Title: Proximity labelling of inducible nitric oxide synthase (iNOS) in human HEK cells

Inducible nitric oxide synthase (iNOS, NOS2) is the calcium-independent NOS isoform that immune cells normally express after inflammatory stimulation. Here it was fused to the biotin ligase BioID2 and expressed in human HEK cells supplied with arginine and biotin, with BioID2 alone as the control. Proteins near the bait become biotinylated and were recovered on streptavidin.

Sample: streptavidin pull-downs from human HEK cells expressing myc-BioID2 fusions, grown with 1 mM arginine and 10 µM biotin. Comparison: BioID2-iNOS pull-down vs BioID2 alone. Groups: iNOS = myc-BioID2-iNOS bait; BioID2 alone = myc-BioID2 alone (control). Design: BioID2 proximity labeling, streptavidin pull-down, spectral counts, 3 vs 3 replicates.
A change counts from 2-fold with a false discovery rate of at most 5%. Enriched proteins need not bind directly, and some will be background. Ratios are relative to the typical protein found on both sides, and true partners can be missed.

Of 536 proteins tested, 1 was enriched.

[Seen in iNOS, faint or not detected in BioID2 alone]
symbol,accession,protein name,replicates detected
NOS2,P35228,"Nitric oxide synthase, inducible",3/3

iNOS itself is the one protein that passed the strict test for enrichment over the BioID2-only control; endogenous partners may be enriched below this threshold. HEK cells lack the inflammatory context in which iNOS is normally expressed, and partners that depend on that context may not be present.